Mus musculus ADP-ribosylation factor-like protein 6-interacting protein 6 (Arl6ip6)

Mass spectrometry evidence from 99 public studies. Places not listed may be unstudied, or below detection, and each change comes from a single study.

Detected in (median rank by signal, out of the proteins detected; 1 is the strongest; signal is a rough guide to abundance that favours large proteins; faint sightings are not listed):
* bone marrow inflammatory monocytes	no. 1800 of 6700 (1 study)
* CD8+ T cells	no. 2100 of 6700 (6 studies, 1500 to 3900)
* spinal cord macrophages	no. 2400 of 8400 (1 study)
* hematopoietic progenitor cells	no. 2200 of 6600 (1 study)
* induced regulatory T cells	no. 1700 of 3800 (1 study)
* bone marrow neutrophils	no. 2000 of 4200 (1 study)
* CD4+ T cells	no. 2800 of 7400 (3 studies, 1400 to 4300)
* muscle stem cells	no. 2600 of 5900 (2 studies, 2100 to 3100)
* glomerulus	no. 2900 of 7400 (2 studies, 1600 to 4200)
* J774A.1 cells	no. 2700 of 5900 (1 study)
* GT1-7 cells	no. 2300 of 4200 (1 study)
* glomerular endothelial cells	no. 2300 of 4000 (1 study)
* marginal zone B cells	no. 2500 of 4900 (1 study)
* splenic marginal zone B cells	no. 2500 of 4900 (1 study)
* Th2 cells	no. 3000 of 7100 (1 study)
* RAW264.7 cells	no. 2900 of 6200 (1 study)
* blood myeloid cells	no. 2900 of 6000 (1 study)
* B cells	no. 3100 of 6000 (1 study)
* MEF cells	no. 2900 of 5100 (1 study)
* bone marrow monocytes	no. 2600 of 4100 (1 study)
* Neuro-2a cells	no. 3500 of 7200 (2 studies, 3000 to 4000)
* lung neutrophils	no. 2600 of 3800 (1 study)
* mIMCD-3 cells	no. 2900 of 4700 (1 study)
* thymus	no. 3900 of 8000 (1 study)
* Hoxb8-derived neutrophils	no. 2700 of 3900 (1 study)
* small cell lung cancer cells	no. 3300 of 5700 (1 study)
* thoracic aorta	no. 3900 of 7900 (1 study)
* embryonic fibroblasts	no. 3700 of 6800 (5 studies, 1800 to 4400)
* mast cells	no. 3700 of 6600 (1 study)
* embryonic stem cells	no. 3600 of 6400 (5 studies, 1800 to 4500)
* IMG microglial cells	no. 4000 of 7700 (2 studies, 3000 to 5000)
* subcutaneous adipose tissue	no. 4300 of 8700 (1 study)
* BV-2 cells	no. 4200 of 8100 (1 study)
* NIH-3T3 cells	no. 3800 of 6800 (2 studies, 3700 to 3900)
* cardiac outflow tract	no. 3700 of 6200 (1 study)
* peritoneal macrophages	no. 3900 of 6800 (1 study)
* fibroblasts	no. 3800 of 6400 (2 studies, 3300 to 4200)
* splenic red pulp macrophages	no. 3800 of 6400 (1 study)
* brown adipose tissue	no. 4300 of 7900 (1 study)
* spinal cord stem cell cultures	no. 3400 of 4900 (1 study)
* γδT17 cells	no. 3800 of 6100 (1 study)
* visceral adipose tissue	no. 4600 of 8700 (1 study)
* kidney glomerulus	no. 4600 of 8800 (1 study)
* immortalized bone marrow-derived macrophages	no. 4000 of 6300 (1 study)
* brain	no. 5100 of 9900 (1 study)
* cytotoxic T cells	no. 4300 of 6800 (3 studies, 4200 to 4500)
* testis	no. 4600 of 7800 (2 studies, 4200 to 5000)
* kidney	no. 4400 of 6800 (3 studies, 4400 to 5800)
* C2C12 cells	no. 4600 of 7200 (1 study)
* bone marrow-derived macrophages	no. 4900 of 8000 (2 studies, 4300 to 5500)
* colon	no. 5000 of 8200 (2 studies, 4700 to 5200)
* B16-F10 cells	no. 4700 of 7400 (1 study)
* T cells	no. 4900 of 7400 (1 study)
* primary neurons	no. 5600 of 9200 (1 study)
* hepatoma cells	no. 5500 of 8600 (1 study)
* posterior presomitic mesoderm	no. 5100 of 7400 (1 study)
* blood progenitor cells	no. 5500 of 8300 (1 study)
* glomeruli	no. 6400 of 9700 (1 study)
* liver	no. 6800 of 11000 (1 study)

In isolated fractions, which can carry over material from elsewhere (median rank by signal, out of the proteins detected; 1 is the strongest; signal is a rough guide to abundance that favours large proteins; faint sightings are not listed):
* pluripotent stem cells, chromatin	no. 1100 of 5600 (1 study)
* embryonic stem cells, chromatin	no. 1400 of 7900 (1 study)
* C2C12 cells, nucleus	no. 1700 of 5800 (1 study)
* embryonic stem cells, nucleus	no. 1900 of 6700 (1 study)
* bone marrow, membranes	no. 2500 of 8900 (1 study)
* brain microvessels, microvascular fragments	no. 2600 of 9100 (1 study)

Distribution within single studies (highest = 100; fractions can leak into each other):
* microglia 100, BV-2 cells 18, cultured microglia 7
* fractions of neural stem cells: nucleus 100, whole 53

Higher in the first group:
* Myc knockout vs control [splenic follicular B cells from mice, sorted and activated in culture with anti-IgM and IL-4 for 24 h]: 1.9-fold (n=3)
* rapamycin vs no rapamycin, both with anti-IgM + anti-CD40 + IL-4 [primary B cells from mouse lymph nodes, activated in culture]: 1.9-fold (n=3)
* activated vs naive [primary B cells from mouse lymph nodes]: 1.6-fold (n=3)
* CYLD-deficient vs wild-type, day 3 of reprogramming [mouse embryonic fibroblasts and early iPSC colonies during reprogramming with Yamanaka factors]: 2.1-fold (n=3)
* CYLD-deficient vs wild-type, day 4 of reprogramming [mouse embryonic fibroblasts and early iPSC colonies during reprogramming with Yamanaka factors]: 2.8-fold (n=3)
* day 4 neutrophils vs day 0 progenitors, control cells [neutrophils differentiated from mouse Hoxb8 cells for 4 days vs mouse Hoxb8 cell-derived progenitors, before differentiation]: 1.7-fold (n=3)
* CCl4 vs olive oil control [liver of male C57BL/6 mice]: 1.5-fold (n=3)
* spared nerve injury vs sham surgery, 14 days after [sciatic nerve of 4-week-old male mice]: 1.7-fold (n=6)
* early diplotene vs late pachytene spermatocytes [sorted male germ cells from mouse testis]: 2.5-fold (n=3)

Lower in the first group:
* LPS + IL-4 stimulation vs naive [primary B cells from mouse lymph nodes, activated in culture]: 2.8-fold (n=3)
* TLR9 ligand added vs none, in wild-type B cells stimulated with anti-IgM and anti-CD40 [splenic CD23+ B cells from mice, purified and stimulated in vitro]: 1.6-fold (n=4)
* TLR9 ligand added vs none, in Rock1 knockout B cells stimulated with anti-IgM and anti-CD40 [splenic CD23+ B cells from mice, purified and stimulated in vitro]: 1.8-fold (n=4)
* anti-IgM + anti-CD40 (40 h) vs naive [B cells purified from lymph nodes of adult C57BL/6 mice]: 1.7-fold (n=3)
* Compound 27 Elovl1 inhibitor (7 days) vs vehicle [membrane fraction of bone marrow cells from INR leukemic mice co-cultured with bone marrow endothelial cells]: 1.6-fold (n=3)
* Candida albicans infection (5 days) vs PBS injection [flow-sorted bone marrow neutrophils of adult mice]: 1.8-fold (n=3)
* CD3/CD28 stimulation for 48 h vs not stimulated, Foxk1 knockout [CD8+ T cells from wild-type mice]: 1.8-fold (n=4)
* DSS colitis day 10 vs healthy [decellularized extracellular matrix of colon from mice]: 3.5-fold (n=5)
* wild-type C. rodentium-attached cells (6 dpi) vs uninfected [EpCAM+ colonic epithelial cells sorted from distal colon of C57BL/6 mice]: 1.3-fold (n=3)
* CRM12 C. rodentium-attached cells (6 dpi) vs uninfected [EpCAM+ colonic epithelial cells sorted from distal colon of C57BL/6 mice]: 1.3-fold (n=3)
* day 3 vs day 0 of reprogramming, wild-type [mouse embryonic fibroblasts and early iPSC colonies during reprogramming with Yamanaka factors]: 2.9-fold (n=3)
* 72 h of epiblast-like cell induction vs untreated [mouse embryonic stem cells (E14TG2a) differentiated towards epiblast-like cells]: 1.7-fold (n=4)
* Elp3 knockout vs control, both DMSO [mouse EPP2 pancreatic cancer cells with doxycycline-induced Cas9]: 1.7-fold (n=5)
* Ctu1 knockout vs control, both with 50 nM rapamycin [mouse EPP2 pancreatic cancer cells with doxycycline-induced Cas9]: 2.5-fold (n=5)
* Elp3 knockout vs control, both with 50 nM rapamycin [mouse EPP2 pancreatic cancer cells with doxycycline-induced Cas9]: 2.7-fold (n=5)
* 50 nM rapamycin (40 h) vs DMSO in Ctu1 knockout cells [mouse EPP2 pancreatic cancer cells with doxycycline-induced Cas9]: 2-fold (n=5)
* 50 nM rapamycin (40 h) vs DMSO in Elp3 knockout cells [mouse EPP2 pancreatic cancer cells with doxycycline-induced Cas9]: 1.7-fold (n=5)
* high-fat diet-induced obesity vs chow-fed control [inguinal white adipose tissue of adult male C57BL/6J mice]: 1.6-fold (n=5)
* old (24 months) vs young (3 months) [whole lung of C57BL/6 mice]: quantified only in young (n=4)
* IgE and IL-4 vs untreated [cultured primary mouse mast cells]: 1.7-fold (n=4)

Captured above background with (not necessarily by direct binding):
* hydroxylamine-treated vs no-hydroxylamine control, untreated cells [acyl-biotin exchange pull-downs from immortalized mouse bone marrow-derived macrophages]: quantified only in untreated HA+ (n=3)
* hydroxylamine-treated vs no-hydroxylamine control, LPS-stimulated cells [acyl-biotin exchange pull-downs from immortalized mouse bone marrow-derived macrophages]: quantified only in LPS HA+ (n=3)

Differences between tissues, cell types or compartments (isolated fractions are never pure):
* nucleus vs whole cell input [mouse neural stem cells]: 1.9-fold higher (n=4)
* nucleus vs cytosol [mouse neural stem cells]: quantified only in nucleus (n=4)
* podocytes vs endothelial cells [Mus musculus]: quantified only in endothelial (n=5)

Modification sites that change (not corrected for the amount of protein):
* S80 phosphorylation (Q8BH07): BCNU and auranofin (2 h) vs untreated, both stimulated with insulin [3T3-L1 adipocytes differentiated in culture from fibroblasts]: 1.7-fold higher (n=4)
* S80 phosphorylation (Q8BH07): chronic insulin vs untreated, both insulin-stimulated [mouse 3T3-L1 adipocytes differentiated in culture]: 2.1-fold lower (n=4)
* S80 phosphorylation (Q8BH07): JAK2 V617F vs wild-type JAK2, both untreated [mouse Ba/F3 pro-B cells expressing JAK2]: 2.5-fold lower (n=4)
* S80 phosphorylation (Q8BH07): quizartinib (24 h) vs untreated [mouse Ba/F3 cells expressing FLT3-ITD with the insertion in the juxtamembrane domain]: 1.7-fold lower (n=4)
* S80 phosphorylation (Q8BH07): HBSS starvation (1 h) vs fed DMEM, in ULK1-re-expressing cells [ULK1/ULK2 double knockout mouse embryonic fibroblasts]: 1.8-fold lower (n=5)
* S80 phosphorylation (Q8BH07): pilocarpine-induced status epilepticus vs mock treatment, both 24 h after, diazepam given to both [hippocampus of adult male C57BL/6N mice]: 1.6-fold higher (n=4)
* S80 phosphorylation (Q8BH07): Fgfr2 lacking exon 18 overexpression vs GFP [mouse NMuMG mammary epithelial cells stably expressing the indicated construct]: 1.7-fold lower (n=4)
* T19 phosphorylation (Q8BH07): Fgfr2 lacking exon 18 overexpression vs GFP [mouse NMuMG mammary epithelial cells stably expressing the indicated construct]: 1.7-fold lower (n=4)
* T19 phosphorylation (Q8BH07): Fgfr2 lacking exon 18 vs full-length Fgfr2 [mouse NMuMG mammary epithelial cells stably expressing the indicated construct]: 1.6-fold lower (n=4)
* T19 phosphorylation (Q8BH07): Fgfr2 lacking exon 18 fused to Bicc1 vs full-length Fgfr2 fused to Bicc1 [mouse NMuMG mammary epithelial cells stably expressing the indicated construct]: 1.6-fold lower (n=3)